## Sus scrofa ICAM1 (Intercellular adhesion molecule 1)

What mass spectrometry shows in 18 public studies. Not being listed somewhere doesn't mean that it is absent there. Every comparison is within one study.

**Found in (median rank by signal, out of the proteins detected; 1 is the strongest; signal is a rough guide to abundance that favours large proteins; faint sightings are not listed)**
lung; #230 of 4600 (1 study)
blood plasma; #280 of 1000 (1 study)
lung; #580 of 4200 (2 studies, 240 to 920)
glomerulus; #450 of 1400 (1 study)
lung lower lobe; #1100 of 3200 (1 study)
lung upper lobe; #1100 of 2900 (1 study)
IPEC-J2 cells; #1000 of 2000 (1 study)
IPEC-J2 cells (Sus scrofa with Salmonella enterica); #1100 of 2100 (1 study)
endometrium; #2400 of 5100 (1 study)
proximal colon; #2100 of 3500 (1 study)
liver; #2700 of 5600 (1 study)
heart left ventricle; #2500 of 3500 (1 study)
pancreas; #3500 of 6900 (1 study)
anterior pituitary cells; #3500 of 6400 (1 study)
left ventricle; #3200 of 5000 (1 study)
right ventricle; #3300 of 5000 (1 study)
right atrium; #3400 of 5200 (1 study)
left atrium; #3500 of 5200 (1 study)
pancreatic ductal organoids; #4500 of 8300 (1 study)

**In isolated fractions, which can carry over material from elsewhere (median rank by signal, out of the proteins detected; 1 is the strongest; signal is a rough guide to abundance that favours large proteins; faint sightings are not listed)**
seminal plasma, extracellular vesicles; #380 of 1700 (2 studies, 260 to 490)

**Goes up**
360 days vs 60 days of age, in backfat of Ningxiang barrow pigs: 1.5× (n=3)